## Pseudomonas aeruginosa PA14_07870 (Putative binding protein component of ABC transporter) [A0A0H2ZLM1]

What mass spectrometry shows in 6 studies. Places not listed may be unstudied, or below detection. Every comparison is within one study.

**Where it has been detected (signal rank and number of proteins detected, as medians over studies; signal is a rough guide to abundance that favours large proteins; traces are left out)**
* pellicle biofilm | no. 240 of 1800 (1 study)
* cultured cells | no. 990 of 2600 (6 studies, 300 to 1600)

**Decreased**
* Pseudomonas aeruginosa PA14 cells grown in metal-replete chemically defined medium; 10 µM calprotectin vs untreated: 1.8x (n=5)
* Pseudomonas aeruginosa UCBPP-PA14 cells in MOPS minimal medium; nutrient-replete growth vs 48 h nitrogen starvation: 3.3x (n=4)